== Arabidopsis thaliana CFIS2 Pre-mRNA cleavage factor Im 25 kDa subunit 2 ==

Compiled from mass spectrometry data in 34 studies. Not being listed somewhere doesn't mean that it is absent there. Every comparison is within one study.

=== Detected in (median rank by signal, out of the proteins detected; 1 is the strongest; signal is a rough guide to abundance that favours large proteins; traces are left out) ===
* seed [no. 1500 of 7800 (1 study)]
* root [no. 1900 of 5700 (6 studies, 1200 to 3900)]
* whole plant [no. 1900 of 4800 (4 studies, 860 to 2600)]
* rosette [no. 1900 of 4600 (2 studies, 1800 to 2000)]
* cultured cells [no. 2200 of 4700 (2 studies, 1700 to 2700)]
* seedling [no. 2400 of 4900 (9 studies, middle half 1900 to 2700)]
* shoot [no. 2400 of 4400 (5 studies, 1200 to 2700)]
* cell suspension culture [no. 2600 of 4800 (1 study)]

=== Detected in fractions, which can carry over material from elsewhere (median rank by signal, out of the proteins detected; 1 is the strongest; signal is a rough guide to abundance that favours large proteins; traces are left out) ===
* cell suspension culture, soluble fraction [no. 960 of 6000 (1 study)]

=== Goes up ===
* leaves of 28-day-old Arabidopsis thaliana plants | pNHP1 line vs wild type | 2.9x (n=3)
* leaves of 28-day-old Arabidopsis thaliana plants | pNHP2 line vs wild type | 3.6x (n=3)
* whole seedlings of Arabidopsis thaliana Col-0 grown 3 days in the dark | 72 h white light vs 0 h (etiolated) | 2.6x (n=3)
* whole seedlings of Arabidopsis thaliana Col-0 grown 3 days in the dark | 96 h white light vs 0 h (etiolated) | 2.4x (n=3)

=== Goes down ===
* Arabidopsis thaliana Col-0 plants | nitrogen starvation vs control with nitrogen | 1.9x (n=4)
* Arabidopsis thaliana plants | nitrogen starvation vs control with nitrogen, in atg5 knockout | 3.1x (n=4)
* Arabidopsis thaliana plants | nitrogen starvation vs control with nitrogen, in atg7 knockout | 4x (n=4)
* Arabidopsis thaliana plants | nitrogen starvation vs control with nitrogen, in atg8 nine-gene mutant | 4.6x (n=4)

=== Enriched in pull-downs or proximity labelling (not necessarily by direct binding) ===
* streptavidin pull-downs from biotin-treated 7-day-old Arabidopsis thaliana seedlings | GBPL3-TurboID-3HA pull-down vs wild-type control pull-down | 13x (n=2)
* AtGRP7 RNA-bait pull-downs from nuclear protein extract of Arabidopsis thaliana seedlings vs empty-bead pull-downs from nuclear protein extract of Arabidopsis thaliana seedlings | AtGRP7 RNA bait pull-down vs empty beads | quantified only in AtGRP7 RNA bait (n=4)
* streptavidin pull-downs from 10-day-old Arabidopsis thaliana seedlings | ACINUS-TurboID vs TurboID-YFP control | 7.6x (n=3)
* streptavidin pull-downs from 10-day-old Arabidopsis thaliana seedlings | PININ-TurboID vs TurboID-YFP control | 4.3x (n=3)
* streptavidin pull-downs from 10-day-old Arabidopsis thaliana seedlings | SR45-TurboID vs TurboID-YFP control | 6.5x (n=3)
* anti-GFP pull-downs from nucleus-enriched extracts of 10-day-old Arabidopsis thaliana seedlings | ACINUS-VENUS-TurboID pull-down vs YFP-TurboID control pull-down | quantified only in ACINUS bait (n=3)
* streptavidin pull-downs from biotin-treated Arabidopsis thaliana seedlings expressing TurboID fusions | RSB-TurboID pull-down vs YFP-TurboID control | 2.1x (n=3)
* shoots of 3-week-old Arabidopsis thaliana seedlings | 5PCP-InsP5 bead pull-down vs control beads | quantified only in InsP7 analog beads (n=2)